# NUP43, Nucleoporin 43 in Sus scrofa [A0A287BM32]

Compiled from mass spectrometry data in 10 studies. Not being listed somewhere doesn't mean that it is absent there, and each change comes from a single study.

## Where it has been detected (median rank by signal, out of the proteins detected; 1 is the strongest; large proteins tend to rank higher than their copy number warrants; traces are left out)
granulosa cells; rank 990 of 4300 (1 study)
pancreatic ductal organoids; rank 2300 of 8300 (1 study)
peripheral blood mononuclear cells; rank 1700 of 2800 (1 study)
ileum; rank 2200 of 3300 (1 study)
pancreas; rank 3300 of 6500 (2 studies, 3200 to 3400)
left atrium; rank 3200 of 5200 (1 study)
lung; rank 3500 of 6100 (1 study)
left ventricle; rank 3300 of 5000 (1 study)
right ventricle; rank 3400 of 5000 (1 study)
liver; rank 3600 of 5600 (1 study)
endometrium; rank 3500 of 5100 (1 study)